Title: Blood plasma proteome of hospitalized adults with COVID-19 (1 to 143 of 286)

Plasma was drawn within a few days of hospital admission from unvaccinated adults with PCR-confirmed COVID-19 in two cohorts, pooled here with survivors and non-survivors together. Patients admitted in spring 2020 received neither remdesivir nor dexamethasone, while those admitted in autumn and winter 2020 received both. Remdesivir inhibits the viral RNA polymerase, and dexamethasone is a glucocorticoid that broadly dampens inflammation. Plasma was digested without depletion of abundant proteins, so the most abundant blood proteins dominate the measurement.

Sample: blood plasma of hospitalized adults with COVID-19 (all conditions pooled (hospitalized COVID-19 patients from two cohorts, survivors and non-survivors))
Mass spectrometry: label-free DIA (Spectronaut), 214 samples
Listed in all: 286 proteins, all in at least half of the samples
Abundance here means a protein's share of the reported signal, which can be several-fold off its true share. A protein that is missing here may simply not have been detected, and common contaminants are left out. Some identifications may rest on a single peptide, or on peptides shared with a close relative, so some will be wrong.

Albumin (ALB): 270000 ppm; Haptoglobin (HP): 98000 ppm; Immunoglobulin kappa constant (IGKC): 84000 ppm; Immunoglobulin gamma-1 heavy chain (P0DOX5): 66000 ppm; Immunoglobulin kappa light chain (P0DOX7): 32000 ppm; Immunoglobulin lambda constant 2 (IGLC2/IGLC3): 32000 ppm; Fibrinogen beta chain (FGB): 22000 ppm; Immunoglobulin heavy constant alpha 1 (IGHA1): 21000 ppm.
Alpha-1-antitrypsin (SERPINA1): 19000 ppm; Alpha-1-acid glycoprotein 2 (ORM2): 18000 ppm; Serotransferrin (TF): 15000 ppm; Immunoglobulin heavy constant gamma 2 (IGHG2): 14000 ppm; Immunoglobulin lambda-like polypeptide 5 (IGLL5): 13000 ppm, detected in 212 of 214; Alpha-1-acid glycoprotein 1 (ORM1): 12000 ppm; Apolipoprotein A-I (APOA1): 12000 ppm; Alpha-1-antichymotrypsin (SERPINA3): 9000 ppm.
Fibrinogen alpha chain (FGA): 7400 ppm; Immunoglobulin alpha-2 heavy chain (P0DOX2): 7000 ppm; Serum amyloid A-1 protein (SAA1): 6200 ppm; Fibrinogen gamma chain (FGG): 5700 ppm; Immunoglobulin mu heavy chain (P0DOX6): 5600 ppm; Immunoglobulin heavy constant gamma 4 (IGHG4): 4700 ppm; Apolipoprotein A-II (APOA2): 4500 ppm; Complement C3 (C3): 3800 ppm.
C-reactive protein (CRP): 3700 ppm, detected in 211 of 214; Immunoglobulin kappa variable 3-15 (IGKV3-15): 3700 ppm; Immunoglobulin kappa variable 3-20 (IGKV3-20): 3500 ppm; Vitronectin (VTN): 3500 ppm; Plasma protease C1 inhibitor (SERPING1): 3400 ppm; Immunoglobulin kappa variable 3D-11 (IGKV3D-11/IGKV3-11): 3400 ppm; Alpha-2-macroglobulin (A2M): 3400 ppm; Kininogen-1 (KNG1): 3400 ppm.
Immunoglobulin heavy constant mu (IGHM): 3400 ppm; Hemoglobin subunit beta (HBB): 3200 ppm; Vitamin D-binding protein (GC): 3100 ppm; Immunoglobulin kappa variable 4-1 (IGKV4-1): 3100 ppm; C4b-binding protein alpha chain (C4BPA): 3000 ppm; Immunoglobulin heavy constant gamma 3 (IGHG3): 2900 ppm; Hemopexin (HPX): 2600 ppm; Alpha-2-HS-glycoprotein (AHSG): 2600 ppm.
Alpha-1B-glycoprotein (A1BG): 2400 ppm; Complement C4-A (C4A): 2400 ppm; Hemoglobin subunit delta (HBD): 2200 ppm, detected in 213 of 214; Apolipoprotein C-III (APOC3): 2200 ppm; Immunoglobulin J chain (JCHAIN): 2100 ppm, detected in 212 of 214; Apolipoprotein D (APOD): 2000 ppm, detected in 213 of 214; Coagulation factor XI (F11): 2000 ppm, detected in 212 of 214; Antithrombin-III (SERPINC1): 1900 ppm.
Hemoglobin subunit alpha (HBA1): 1900 ppm; Immunoglobulin kappa variable 2-40 (IGKV2-40/IGKV2D-40): 1800 ppm; Ceruloplasmin (CP): 1700 ppm; Serum amyloid A-2 protein (SAA2): 1700 ppm, detected in 201 of 214; Complement factor B (CFB): 1700 ppm; Immunoglobulin heavy variable 3-7 (IGHV3-7): 1600 ppm; Immunoglobulin lambda variable 3-21 (IGLV3-21): 1500 ppm, detected in 190 of 214; Clusterin (CLU): 1500 ppm.
Prothrombin (F2): 1400 ppm; Complement factor H (CFH): 1400 ppm; Immunoglobulin heavy variable 3-23 (IGHV3-23): 1300 ppm; Complement component C9 (C9): 1300 ppm; Plasminogen (PLG): 1200 ppm; Immunoglobulin heavy variable 4-34 (IGHV4-34): 1200 ppm; Immunoglobulin lambda variable 1-47 (IGLV1-47): 1100 ppm; Immunoglobulin heavy variable 3-74 (IGHV3-74): 1100 ppm, detected in 212 of 214.
Serum amyloid P-component (APCS): 1100 ppm; Beta-2-glycoprotein 1 (APOH): 1000 ppm, detected in 212 of 214; Alpha-2-antiplasmin (SERPINF2): 990 ppm; Serum amyloid A-4 protein (SAA4): 970 ppm; Apolipoprotein A-IV (APOA4): 960 ppm; Immunoglobulin heavy variable 3-9 (IGHV3-9/IGHV3-43D): 910 ppm; Protein AMBP (AMBP): 900 ppm; Probable non-functional immunoglobulin heavy variable 3-35 (IGHV3-35): 850 ppm, detected in 144 of 214.
Peptidyl-prolyl cis-trans isomerase A-like 4E (PPIAL4E/PPIAL4D/PPIAL4F): 830 ppm, detected in 212 of 214; Leucine-rich alpha-2-glycoprotein (LRG1): 800 ppm; Inter-alpha-trypsin inhibitor heavy chain H4 (ITIH4): 790 ppm; Immunoglobulin lambda variable 1-40 (IGLV1-40): 770 ppm, detected in 208 of 214; Immunoglobulin kappa variable 2-28 (IGKV2-28/IGKV2D-28): 750 ppm, detected in 212 of 214; Fibronectin (FN1): 750 ppm; Complement C1q subcomponent subunit C (C1QC): 750 ppm, detected in 213 of 214; Complement C1s subcomponent (C1S): 750 ppm.
Immunoglobulin heavy variable 3-64D (IGHV3-64D): 710 ppm, detected in 206 of 214; Heparin cofactor 2 (SERPIND1): 700 ppm; Polyglutamylase complex subunit TTLL1 (TTLL1): 690 ppm, detected in 202 of 214; Immunoglobulin heavy variable 3-49 (IGHV3-49): 680 ppm, detected in 212 of 214; Apolipoprotein C-II (APOC2): 640 ppm; Immunoglobulin lambda variable 3-25 (IGLV3-25): 630 ppm, detected in 213 of 214; Apolipoprotein E (APOE): 610 ppm; Gelsolin (GSN): 610 ppm.
Afamin (AFM): 600 ppm; Ras-related protein Rab-11A (RAB11A/RAB11B): 600 ppm, detected in 202 of 214; Immunoglobulin lambda variable 3-9 (IGLV3-9): 590 ppm; Complement C4-B (C4B): 590 ppm; Complement C1q subcomponent subunit A (C1QA): 580 ppm, detected in 212 of 214; Complement component C7 (C7): 570 ppm; Immunoglobulin kappa variable 1D-33 (IGKV1D-33/IGKV1-33): 550 ppm, detected in 212 of 214; Inter-alpha-trypsin inhibitor heavy chain H1 (ITIH1): 550 ppm.
Beta-actin-like protein 2 (ACTBL2): 550 ppm, detected in 209 of 214; Complement C5 (C5): 540 ppm; Complement factor I (CFI): 540 ppm; Apolipoprotein C-I (APOC1): 530 ppm, detected in 213 of 214; Immunoglobulin kappa variable 1-39 (IGKV1-39/IGKV1D-39): 530 ppm; Actin, cytoplasmic 1 (ACTB): 520 ppm; Zinc-alpha-2-glycoprotein (AZGP1): 510 ppm, detected in 212 of 214; Carboxypeptidase N subunit 2 (CPN2): 510 ppm.
Haptoglobin-related protein (HPR): 500 ppm, detected in 213 of 214; Complement C1q subcomponent subunit B (C1QB): 490 ppm; Immunoglobulin heavy variable 5-51 (IGHV5-51): 470 ppm; Immunoglobulin lambda variable 8-61 (IGLV8-61): 470 ppm, detected in 188 of 214; Keratin, type I cytoskeletal 18 (KRT18): 460 ppm, detected in 194 of 214; Apolipoprotein M (APOM): 450 ppm, detected in 213 of 214; Retinol-binding protein 4 (RBP4): 450 ppm, detected in 213 of 214; Immunoglobulin kappa variable 1-5 (IGKV1-5): 440 ppm, detected in 210 of 214.
Angiotensinogen (AGT): 440 ppm; CD5 antigen-like (CD5L): 430 ppm, detected in 180 of 214; Inter-alpha-trypsin inhibitor heavy chain H3 (ITIH3): 420 ppm; Immunoglobulin lambda variable 1-51 (IGLV1-51): 420 ppm, detected in 144 of 214; Lipopolysaccharide-binding protein (LBP): 400 ppm, detected in 212 of 214; Immunoglobulin kappa variable 1D-16 (IGKV1D-16): 400 ppm, detected in 212 of 214; Complement component C6 (C6): 400 ppm; Glutathione peroxidase 3 (GPX3): 390 ppm, detected in 211 of 214.
Immunoglobulin kappa variable 1-8 (IGKV1-8): 390 ppm; Complement C1r subcomponent (C1R): 380 ppm; Apolipoprotein B-100 (APOB): 370 ppm; Immunoglobulin lambda variable 3-10 (IGLV3-10): 370 ppm, detected in 202 of 214; Immunoglobulin heavy variable 2-26 (IGHV2-26): 360 ppm, detected in 206 of 214; Actin, aortic smooth muscle (ACTA2): 350 ppm, detected in 209 of 214; Inter-alpha-trypsin inhibitor heavy chain H2 (ITIH2): 340 ppm; Serum paraoxonase/arylesterase 1 (PON1): 330 ppm.
Immunoglobulin kappa variable 1-17 (IGKV1-17): 320 ppm, detected in 213 of 214; Complement component C8 gamma chain (C8G): 320 ppm; Immunoglobulin lambda variable 2-14 (IGLV2-14): 300 ppm, detected in 149 of 214; C4b-binding protein beta chain (C4BPB): 300 ppm, detected in 212 of 214; Corticosteroid-binding globulin (SERPINA6): 300 ppm; Histidine-rich glycoprotein (HRG): 300 ppm; Probable non-functional immunoglobulin heavy variable 3-38 (IGHV3-38): 290 ppm, detected in 184 of 214; Immunoglobulin heavy variable 5-10-1 (IGHV5-10-1): 280 ppm, detected in 209 of 214.
Complement factor H-related protein 1 (CFHR1): 280 ppm, detected in 208 of 214; Titin (TTN): 280 ppm, detected in 193 of 214; Pigment epithelium-derived factor (SERPINF1): 270 ppm; Transthyretin (TTR): 270 ppm; N-acetylmuramoyl-L-alanine amidase (PGLYRP2): 250 ppm; Probable non-functional immunoglobulin kappa variable 2D-24 (IGKV2D-24/IGKV2-24): 250 ppm, detected in 206 of 214; Apolipoprotein L1 (APOL1): 250 ppm.

Besides albumin and immunoglobulins, acute-phase proteins rank high, including haptoglobin, alpha-1-acid glycoproteins, alpha-1-antichymotrypsin, serum amyloid A-1 and C-reactive protein. This fits the systemic inflammation of hospitalized COVID-19. Hemoglobin beta and delta chains are also detected, which may reflect some red-cell lysis during sample handling.